== Bos taurus HRMT1L2 HMT1 hnRNP methyltransferase-like 2 isoform 3 ==

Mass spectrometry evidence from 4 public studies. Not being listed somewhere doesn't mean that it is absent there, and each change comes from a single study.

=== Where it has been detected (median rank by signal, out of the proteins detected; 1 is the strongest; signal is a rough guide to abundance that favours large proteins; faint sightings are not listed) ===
  cumulus cells  rank 480 of 2100 (1 study)
  anterior pituitary  rank 700 of 3800 (1 study)
  testis  rank 840 of 4400 (1 study)
  endometrial epithelial cells  rank 740 of 1700 (1 study)